Human Calu-3 lung adenocarcinoma cells seven days after ancestral SARS-CoV-2 infection versus uninfected cells [1-256 of 512]

Calu-3 cells, a human lung adenocarcinoma line used to model airway epithelium, were infected with live ancestral SARS-CoV-2 for two hours, washed, and cultured for seven days. Uninfected cells kept in culture for the same time served as the reference.

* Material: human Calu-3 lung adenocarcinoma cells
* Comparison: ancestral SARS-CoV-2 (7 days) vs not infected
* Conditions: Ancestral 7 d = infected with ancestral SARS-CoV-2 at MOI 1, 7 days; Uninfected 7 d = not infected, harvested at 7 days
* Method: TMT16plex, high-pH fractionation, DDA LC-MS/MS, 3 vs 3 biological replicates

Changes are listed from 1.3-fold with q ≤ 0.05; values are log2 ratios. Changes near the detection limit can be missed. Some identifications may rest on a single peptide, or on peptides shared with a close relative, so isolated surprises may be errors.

Of 9291 proteins tested, 296 were higher and 216 lower in “Ancestral 7 d” than in “Uninfected 7 d”.

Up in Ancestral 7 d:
Symbol	Protein id	Name	Log2 fold change	Same direction in
IFI44	Q8TCB0	Interferon-induced protein 44	+2.7	3/3
OAS2	P29728	2'-5'-oligoadenylate synthase 2	+2.4	3/3
MX1	P20591	Interferon-induced GTP-binding protein Mx1	+2.2	3/3
IFI44L	Q53G44	Interferon-induced protein 44-like	+2.2	3/3
ISG15	P05161	Ubiquitin-like protein ISG15	+2.1	3/3
IFIT3	O14879	Interferon-induced protein with tetratricopeptide repeats 3	+2.0	3/3
BST2	Q10589	Bone marrow stromal antigen 2	+1.9	3/3
IFI16	Q16666	Gamma-interferon-inducible protein 16	+1.8	3/3
IFIT1	P09914	Antiviral innate immune response effector IFIT1	+1.8	3/3
SP110	Q9HB58	Sp110 nuclear body protein	+1.8	3/3
USP18	Q9UMW8	Ubl carboxyl-terminal hydrolase 18	+1.8	3/3
DDX60	Q8IY21	Probable ATP-dependent RNA helicase DDX60	+1.8	3/3
GBP7	Q8N8V2	Guanylate-binding protein 7	+1.7	3/3
CMPK2	Q5EBM0	UMP-CMP kinase 2, mitochondrial	+1.7	3/3
OAS3	Q9Y6K5	2'-5'-oligoadenylate synthase 3	+1.7	3/3
IFIT2	P09913	Interferon-induced protein with tetratricopeptide repeats 2	+1.7	3/3
TYMP	P19971	Thymidine phosphorylase	+1.6	3/3
TFPI2	P48307	Tissue factor pathway inhibitor 2	+1.6	3/3
GBP4	Q96PP9	Guanylate-binding protein 4	+1.6	3/3
GSDMB	Q8TAX9	Gasdermin-B	+1.6	3/3
MX2	P20592	Interferon-induced GTP-binding protein Mx2	+1.6	3/3
XAF1	Q6GPH4	XIAP-associated factor 1	+1.6	3/3
HLA-B	P01889	HLA class I histocompatibility antigen, B alpha chain	+1.5	3/3
TRIM22	Q8IYM9	E3 ubiquitin-protein ligase TRIM22	+1.4	3/3
B2M	P61769	Beta-2-microglobulin	+1.4	3/3
STAT1	P42224	Signal transducer and activator of transcription 1-alpha/beta	+1.4	3/3
LGALS9	O00182	Galectin-9	+1.4	3/3
SAMHD1	Q9Y3Z3	Deoxynucleoside triphosphate triphosphohydrolase SAMHD1	+1.4	3/3
TAP2	Q03519	Antigen peptide transporter 2	+1.4	3/3
OASL	Q15646	2'-5'-oligoadenylate synthase-like protein	+1.4	3/3
RIGI	O95786	Antiviral innate immune response receptor RIG-I	+1.4	3/3
PARP9	Q8IXQ6	Protein mono-ADP-ribosyltransferase PARP9	+1.4	3/3
HERC6	Q8IVU3	Probable E3 ubiquitin-protein ligase HERC6	+1.4	3/3
HLA-DRA	P01903	HLA class II histocompatibility antigen, DR alpha chain	+1.4	3/3
DTX3L	Q8TDB6	E3 ubiquitin-protein ligase DTX3L	+1.3	3/3
IFIT5	Q13325	Interferon-induced protein with tetratricopeptide repeats 5	+1.3	3/3
PLEK	P08567	Pleckstrin	+1.3	3/3
HLA-A	P04439	HLA class I histocompatibility antigen, A alpha chain	+1.3	3/3
STC2	O76061	Stanniocalcin-2	+1.3	3/3
BTN3A2	P78410	Butyrophilin subfamily 3 member A2	+1.3	3/3
H1-0	P07305	Histone H1.0	+1.3	3/3
HLA-DPA1	P20036	HLA class II histocompatibility antigen, DP alpha 1 chain	+1.3	3/3
F3	P13726	Tissue factor	+1.2	3/3
TAP1	Q03518	Antigen peptide transporter 1	+1.2	3/3
SP100	P23497	Nuclear autoantigen Sp-100	+1.2	3/3
IGFBP5	P24593	Insulin-like growth factor-binding protein 5	+1.2	3/3
HLA-F	P30511	HLA class I histocompatibility antigen, alpha chain F	+1.2	3/3
OAS1	P00973	2'-5'-oligoadenylate synthase 1	+1.2	3/3
DDX60L	Q5H9U9	Probable ATP-dependent RNA helicase DDX60-like	+1.2	3/3
HERC5	Q9UII4	E3 ISG15--protein ligase HERC5	+1.2	3/3
IRF9	Q00978	Interferon regulatory factor 9	+1.1	3/3
GBP1	P32455	Guanylate-binding protein 1	+1.1	3/3
LAP3	P28838	Cytosol aminopeptidase	+1.1	3/3
TNC	P24821	Tenascin	+1.1	3/3
CASP1	P29466	Caspase-1	+1.1	3/3
APOL3	O95236	Apolipoprotein L3	+1.1	3/3
HLA-C	P10321	HLA class I histocompatibility antigen, C alpha chain	+1.1	3/3
PLSCR1	O15162	Phospholipid scramblase 1	+1.1	3/3
CNBP	P62633	CCHC-type zinc finger nucleic acid binding protein	+1.1	3/3
ISG20	Q96AZ6	Interferon-stimulated gene 20 kDa protein	+1.1	3/3
HELZ2	Q9BYK8	3'-5' exoribonuclease HELZ2	+1.1	3/3
PARP10	Q53GL7	Protein mono-ADP-ribosyltransferase PARP10	+1.1	3/3
DHX58	Q96C10	ATP-dependent RNA helicase DHX58	+1.0	3/3
TSPAN11	A1L157	Tetraspanin-11	+1.0	3/3
SAMD9L	Q8IVG5	Sterile alpha motif domain-containing protein 9-like	+1.0	3/3
TXNIP	Q9H3M7	Thioredoxin-interacting protein	+1.0	3/3
UBA7	P41226	Ubiquitin-like modifier-activating enzyme 7	+1.0	3/3
MCAM	P43121	Cell surface glycoprotein MUC18	+1.0	3/3
MAPK15	Q8TD08	Mitogen-activated protein kinase 15	+1.0	3/3
CD55	P08174	Complement decay-accelerating factor	+1.0	3/3
GNB1	P62873	Guanine nucleotide-binding protein G(I)/G(S)/G(T) subunit beta-1	+1.0	3/3
MUC13	Q9H3R2	Mucin-13	+1.0	3/3
CARD9	Q9H257	Caspase recruitment domain-containing protein 9	+1.0	3/3
OR7A10	O76100	Olfactory receptor 7A10	+1.0	3/3
GMPR	P36959	GMP reductase 1	+1.0	3/3
BTN3A3	O00478	Butyrophilin subfamily 3 member A3	+1.0	3/3
ULBP1	Q9BZM6	UL16-binding protein 1	+1.0	3/3
EIF2AK2	P19525	Interferon-induced, double-stranded RNA-activated protein kinase	+1.0	3/3
CCR1	P32246	C-C chemokine receptor type 1	+0.9	3/3
HLA-DPB1	P04440	HLA class II histocompatibility antigen, DP beta 1 chain	+0.9	3/3
IFIH1	Q9BYX4	Interferon-induced helicase C domain-containing protein 1	+0.9	3/3
MMP13	P45452	Collagenase 3	+0.9	3/3
TREX1	Q9NSU2	Three-prime repair exonuclease 1	+0.9	3/3
NT5C3A	Q9H0P0	Cytosolic 5'-nucleotidase 3A	+0.9	3/3
EPSTI1	Q96J88	Epithelial-stromal interaction protein 1	+0.9	3/3
HLA-DRB1	P01911	HLA class II histocompatibility antigen, DRB1 beta chain	+0.9	3/3
CD74	P04233	HLA class II histocompatibility antigen gamma chain	+0.9	3/3
LAMP3	Q9UQV4	Lysosome-associated membrane glycoprotein 3	+0.9	3/3
STING1	Q86WV6	Stimulator of interferon genes protein	+0.9	3/3
IFRD1	O00458	Interferon-related developmental regulator 1	+0.9	3/3
CCN1	O00622	CCN family member 1	+0.9	3/3
ZNF212	Q9UDV6	Zinc finger protein 212	+0.9	3/3
NFKBIZ	Q9BYH8	NF-kappa-B inhibitor zeta	+0.9	3/3
SAMD9	Q5K651	Sterile alpha motif domain-containing protein 9	+0.9	3/3
PARP14	Q460N5	Protein mono-ADP-ribosyltransferase PARP14	+0.9	3/3
UBE2L6	O14933	Ubiquitin/ISG15-conjugating enzyme E2 L6	+0.8	3/3
IDO1	P14902	Indoleamine 2,3-dioxygenase 1	+0.8	3/3
TNFRSF11B	O00300	Tumor necrosis factor receptor superfamily member 11B	+0.8	3/3
MXD3	Q9BW11	Max dimerization protein 3	+0.8	3/3
RNF213	Q63HN8	E3 ubiquitin-protein ligase RNF213	+0.8	3/3
C3	P01024	Complement C3	+0.8	3/3
PPM1K	Q8N3J5	Protein phosphatase Mn(2+)-dependent 1K	+0.8	3/3
SDC1	P18827	Syndecan-1	+0.8	3/3
NTRK3	Q16288	NT-3 growth factor receptor	+0.8	3/3
TRIM21	P19474	E3 ubiquitin-protein ligase TRIM21	+0.8	3/3
WARS1	P23381	Tryptophan--tRNA ligase, cytoplasmic	+0.8	3/3
CCN3	P48745	CCN family member 3	+0.8	3/3
ABHD2	P08910	Monoacylglycerol lipase ABHD2	+0.8	3/3
SHFL	Q9NUL5	Shiftless antiviral inhibitor of ribosomal frameshifting protein	+0.8	3/3
NMI	Q13287	N-myc-interactor	+0.8	3/3
SP140L	Q9H930	Nuclear body protein SP140-like protein	+0.8	3/3
TDRD1	Q9BXT4	Tudor domain-containing protein 1	+0.8	3/3
PNPT1	Q8TCS8	Polyribonucleotide nucleotidyltransferase 1, mitochondrial	+0.8	3/3
IGFBP3	P17936	Insulin-like growth factor-binding protein 3	+0.8	3/3
SLCO4A1	Q96BD0	Solute carrier organic anion transporter family member 4A1	+0.7	3/3
MUC1	P15941	Mucin-1	+0.7	3/3
PLAUR	Q03405	Urokinase plasminogen activator surface receptor	+0.7	3/3
PML	P29590	Protein PML	+0.7	3/3
TAPBP	O15533	Tapasin	+0.7	3/3
HMCN1	Q96RW7	Hemicentin-1	+0.7	3/3
CD38	P28907	ADP-ribosyl cyclase/cyclic ADP-ribose hydrolase 1	+0.7	3/3
IFI35	P80217	Interferon-induced 35 kDa protein	+0.7	3/3
ZBP1	Q9H171	Z-DNA-binding protein 1	+0.7	3/3
SIL1	Q9H173	Nucleotide exchange factor SIL1	+0.7	3/3
CSF1	P09603	Macrophage colony-stimulating factor 1	+0.7	3/3
MAFK	O60675	Transcription factor MafK	+0.7	3/3
AKAP12	Q02952	A-kinase anchor protein 12	+0.7	3/3
LAMC2	Q13753	Laminin subunit gamma-2	+0.7	3/3

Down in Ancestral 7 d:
Gene name	Accession	Description	Log2 fold change	Same direction in
ADRA2A	P08913	Alpha-2A adrenergic receptor	-1.6	3/3
MPPE1	Q53F39	Metallophosphoesterase 1	-1.3	3/3
FXYD2	P54710	Sodium/potassium-transporting ATPase subunit gamma	-1.2	3/3
ANKRD62	A6NC57	Ankyrin repeat domain-containing protein 62	-1.1	3/3
DTWD2	Q8NBA8	tRNA-uridine aminocarboxypropyltransferase 2	-1.1	3/3
TMA7B	A0A024R1R8	Translation machinery-associated protein 7B	-1.1	2/2
ANXA13	P27216	Annexin A13	-1.1	3/3
PAH	P00439	Phenylalanine-4-hydroxylase	-1.0	3/3
TMT1A	Q9H8H3	Thiol S-methyltransferase TMT1A	-1.0	3/3
NPC2	P61916	NPC intracellular cholesterol transporter 2	-1.0	3/3
GPNMB	Q14956	Transmembrane glycoprotein NMB	-1.0	3/3
CHD9NB	A0A1B0GV96	CHD9 neighbor protein	-1.0	3/3
ABI3BP	Q7Z7G0	Target of Nesh-SH3	-1.0	3/3
CMTM4	Q8IZR5	CKLF-like MARVEL transmembrane domain-containing protein 4	-1.0	3/3
CRYM	Q14894	Ketimine reductase mu-crystallin	-0.9	3/3
BCL7C	Q8WUZ0	B-cell CLL/lymphoma 7 protein family member C	-0.9	3/3
ARL14	Q8N4G2	ADP-ribosylation factor-like protein 14	-0.8	3/3
TMA7	Q9Y2S6	Translation machinery-associated protein 7	-0.8	3/3
PRR15L	Q9BU68	Proline-rich protein 15-like protein	-0.8	3/3
LAPTM4A	Q15012	Lysosomal-associated transmembrane protein 4A	-0.8	3/3
TMBIM6	P55061	Bax inhibitor 1	-0.8	3/3
ZDHHC7	Q9NXF8	Palmitoyltransferase ZDHHC7	-0.8	3/3
GM2A	P17900	Ganglioside GM2 activator	-0.8	3/3
VCAN	P13611	Versican core protein	-0.8	3/3
CSNK1G3	Q9Y6M4	Casein kinase I isoform gamma-3	-0.8	3/3
ZNF706	Q9Y5V0	Zinc finger protein 706	-0.7	3/3
SNCA	P37840	Alpha-synuclein	-0.7	3/3
MME	P08473	Neprilysin	-0.7	3/3
AKR1B10	O60218	Aldo-keto reductase family 1 member B10	-0.7	3/3
PCSK1N	Q9UHG2	ProSAAS	-0.7	3/3
ANPEP	P15144	Aminopeptidase N	-0.7	3/3
CALML4	Q96GE6	Calmodulin-like protein 4	-0.7	3/3
C11orf54	Q9H0W9	Ester hydrolase C11orf54	-0.7	3/3
YBEY	P58557	Endoribonuclease YbeY	-0.7	3/3
BTG1	P62324	Protein BTG1	-0.7	3/3
VAV3	Q9UKW4	Guanine nucleotide exchange factor VAV3	-0.7	3/3
RHOC	P08134	Rho-related GTP-binding protein RhoC	-0.7	3/3
VPS37C	A5D8V6	Vacuolar protein sorting-associated protein 37C	-0.7	3/3
KLF6	Q99612	Krueppel-like factor 6	-0.7	3/3
BLOC1S2	Q6QNY1	Biogenesis of lysosome-related organelles complex 1 subunit 2	-0.7	3/3
CFAP298	P57076	Cilia- and flagella-associated protein 298	-0.7	3/3
ALDOB	P05062	Fructose-bisphosphate aldolase B	-0.7	3/3
RBM3	P98179	RNA-binding protein 3	-0.7	3/3
PGAP1	Q75T13	GPI inositol-deacylase	-0.7	3/3
ASF1B	Q9NVP2	Histone chaperone ASF1B	-0.7	3/3
ALDH1L1	O75891	Cytosolic 10-formyltetrahydrofolate dehydrogenase	-0.6	3/3
KRT20	P35900	Keratin, type I cytoskeletal 20	-0.6	3/3
PHPT1	Q9NRX4	14 kDa phosphohistidine phosphatase	-0.6	3/3
RRM1	P23921	Ribonucleoside-diphosphate reductase large subunit	-0.6	3/3
NT5DC2	Q9H857	5'-nucleotidase domain-containing protein 2	-0.6	3/3
LGALS2	P05162	Galectin-2	-0.6	3/3
ACE2	Q9BYF1	Angiotensin-converting enzyme 2	-0.6	3/3
FUNDC1	Q8IVP5	FUN14 domain-containing protein 1	-0.6	3/3
ANKS4B	Q8N8V4	Ankyrin repeat and SAM domain-containing protein 4B	-0.6	3/3
PRDM6	Q9NQX0	Putative histone-lysine N-methyltransferase PRDM6	-0.6	3/3
OR52N1	Q8NH53	Olfactory receptor 52N1	-0.6	3/3
UMAD1	C9J7I0	UBAP1-MVB12-associated (UMA)-domain containing protein 1	-0.6	3/3
SLC12A2	P55011	Solute carrier family 12 member 2	-0.6	3/3
NOSTRIN	Q8IVI9	Nostrin	-0.6	3/3
GAS2	O43903	Growth arrest-specific protein 2	-0.6	3/3
TPPP3	Q9BW30	Tubulin polymerization-promoting protein family member 3	-0.6	3/3
PDZK1	Q5T2W1	Na(+)/H(+) exchange regulatory cofactor NHE-RF3	-0.6	3/3
MLPH	Q9BV36	Melanophilin	-0.6	3/3
PRKACB	P22694	cAMP-dependent protein kinase catalytic subunit beta	-0.6	3/3
ACO1	P21399	Cytoplasmic aconitate hydratase	-0.6	3/3
CTSH	P09668	Pro-cathepsin H	-0.6	3/3
SGK2	Q9HBY8	Serine/threonine-protein kinase Sgk2	-0.6	3/3
PLCB4	Q15147	1-phosphatidylinositol 4,5-bisphosphate phosphodiesterase beta-4	-0.6	3/3
APPL2	Q8NEU8	DCC-interacting protein 13-beta	-0.6	3/3
SH3YL1	Q96HL8	SH3 domain-containing YSC84-like protein 1	-0.6	3/3
PDK1	Q15118	[Pyruvate dehydrogenase (acetyl-transferring)] kinase isozyme 1, mitochondrial	-0.6	3/3
ARSK	Q6UWY0	Arylsulfatase K	-0.6	3/3
EFNB1	P98172	Ephrin-B1	-0.6	3/3
CYP27A1	Q02318	Sterol 26-hydroxylase, mitochondrial	-0.6	3/3
IQGAP2	Q13576	Ras GTPase-activating-like protein IQGAP2	-0.6	3/3
MGAM2	Q2M2H8	Probable maltase-glucoamylase 2	-0.6	3/3
GAMT	Q14353	Guanidinoacetate N-methyltransferase	-0.6	3/3
PDCD4	Q53EL6	Programmed cell death protein 4	-0.6	3/3
DPYSL2	Q16555	Dihydropyrimidinase-related protein 2	-0.6	3/3
SEC14L1	Q92503	SEC14-like protein 1	-0.5	3/3
CAPS	Q13938	Calcyphosin	-0.5	3/3
CDC25C	P30307	M-phase inducer phosphatase 3	-0.5	3/3
ACAD10	Q6JQN1	Acyl-CoA dehydrogenase family member 10	-0.5	3/3
GNS	P15586	N-acetylglucosamine-6-sulfatase	-0.5	3/3
AMACR	Q9UHK6	Alpha-methylacyl-CoA racemase	-0.5	3/3
AHNAK	Q09666	Neuroblast differentiation-associated protein AHNAK	-0.5	3/3
ATP9A	O75110	Probable phospholipid-transporting ATPase IIA	-0.5	3/3
AKAP5	P24588	A-kinase anchor protein 5	-0.5	3/3
CTSD	P07339	Cathepsin D	-0.5	3/3
FHAD1	B1AJZ9	Forkhead-associated domain-containing protein 1	-0.5	3/3
RNF139	Q8WU17	E3 ubiquitin-protein ligase RNF139	-0.5	3/3
EEIG2	Q5T8I3	EEIG family member 2	-0.5	3/3
HGSNAT	Q68CP4	Heparan-alpha-glucosaminide N-acetyltransferase	-0.5	3/3
SLC39A10	Q9ULF5	Zinc transporter ZIP10	-0.5	3/3
DYNC2LI1	Q8TCX1	Cytoplasmic dynein 2 light intermediate chain 1	-0.5	3/3
ARNT	P27540	Aryl hydrocarbon receptor nuclear translocator	-0.5	3/3
BLOC1S5	Q8TDH9	Biogenesis of lysosome-related organelles complex 1 subunit 5	-0.5	3/3
BDH2	Q9BUT1	Dehydrogenase/reductase SDR family member 6	-0.5	3/3
CLN8	Q9UBY8	Protein CLN8	-0.5	3/3
SLC2A4RG	Q9NR83	SLC2A4 regulator	-0.5	3/3
MUC5AC	P98088	Mucin-5AC	-0.5	3/3
VGLL4	Q14135	Transcription cofactor vestigial-like protein 4	-0.5	3/3
HOGA1	Q86XE5	4-hydroxy-2-oxoglutarate aldolase, mitochondrial	-0.5	3/3
WNT8B	Q93098	Protein Wnt-8b	-0.5	3/3
C11orf52	Q96A22	Uncharacterized protein C11orf52	-0.5	3/3
PNMA2	Q9UL42	Paraneoplastic antigen Ma2	-0.5	3/3
SYT8	Q8NBV8	Synaptotagmin-8	-0.5	3/3
PDE4B	Q07343	3',5'-cyclic-AMP phosphodiesterase 4B	-0.5	3/3
IDS	P22304	Iduronate 2-sulfatase	-0.5	3/3
AKR1D1	P51857	Aldo-keto reductase family 1 member D1	-0.5	3/3
CAPNS2	Q96L46	Calpain small subunit 2	-0.5	3/3
MYRIP	Q8NFW9	Rab effector MyRIP	-0.5	3/3
TMT1B	Q6UX53	Thiol S-methyltransferase TMT1B	-0.5	3/3
ABTB1	Q969K4	Ankyrin repeat and BTB/POZ domain-containing protein 1	-0.5	3/3
PRKX	P51817	cAMP-dependent protein kinase catalytic subunit PRKX	-0.5	3/3
HNMT	P50135	Histamine N-methyltransferase	-0.5	3/3
PTGR2	Q8N8N7	Prostaglandin reductase 2	-0.5	3/3
SMAD5	Q99717	Mothers against decapentaplegic homolog 5	-0.5	3/3
ITM2A	O43736	Integral membrane protein 2A	-0.5	3/3
PDK3	Q15120	[Pyruvate dehydrogenase (acetyl-transferring)] kinase isozyme 3, mitochondrial	-0.5	3/3
C2orf76	Q3KRA6	UPF0538 protein C2orf76	-0.5	3/3
ATP2B4	P23634	Plasma membrane calcium-transporting ATPase 4	-0.5	3/3
CHCHD2	Q9Y6H1	Coiled-coil-helix-coiled-coil-helix domain-containing protein 2	-0.5	3/3
GJB1	P08034	Gap junction beta-1 protein	-0.5	3/3
ASB9	Q96DX5	Ankyrin repeat and SOCS box protein 9	-0.5	3/3
LONRF2	Q1L5Z9	LON peptidase N-terminal domain and RING finger protein 2	-0.5	3/3
HGD	Q93099	Homogentisate 1,2-dioxygenase	-0.5	3/3
CRYL1	Q9Y2S2	Lambda-crystallin homolog	-0.5	3/3

Interferon-stimulated proteins such as IFI44, OAS2, MX1, ISG15 and BST2 lead the increases, joined by MHC class I components (HLA-B, beta-2-microglobulin) and STAT1. Lysosome-associated proteins including NPC2, GM2A and LAPTM4A are among those that fall.